== Os04g0127300 (Os04g0127300 protein), Oryza sativa ==

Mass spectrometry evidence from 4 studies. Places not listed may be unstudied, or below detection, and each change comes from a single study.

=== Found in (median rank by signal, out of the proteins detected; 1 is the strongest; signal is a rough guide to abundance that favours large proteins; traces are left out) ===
- shoot [rank 870 of 4300 (1 study)]
- shoot (Oryza sativa with Rhizoctonia solani) [rank 960 of 4300 (1 study)]
- leaf [rank 1600 of 7500 (3 studies, 1300 to 5100)]